MBG8.2, At5g54760, Arabidopsis thaliana [Q9FFV1]

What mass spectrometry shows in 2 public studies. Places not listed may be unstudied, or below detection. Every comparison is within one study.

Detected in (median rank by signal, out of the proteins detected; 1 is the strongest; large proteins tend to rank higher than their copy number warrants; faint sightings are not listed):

* seed: no. 730 of 1400 (1 study)

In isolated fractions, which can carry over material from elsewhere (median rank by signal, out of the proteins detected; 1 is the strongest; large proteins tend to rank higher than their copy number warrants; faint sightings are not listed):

* cell suspension culture, soluble fraction: no. 320 of 6000 (1 study)

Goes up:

* seeds of Arabidopsis thaliana Col-0 | 48 h vs 26 h after imbibition | 4.7x (n=3)
* seeds of Arabidopsis thaliana Col-0 | 72 h vs 48 h after imbibition | 2.2x (n=3)

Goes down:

* seeds of Arabidopsis thaliana Col-0 | 6 h after imbibition vs dry seeds | 5.5x (n=3)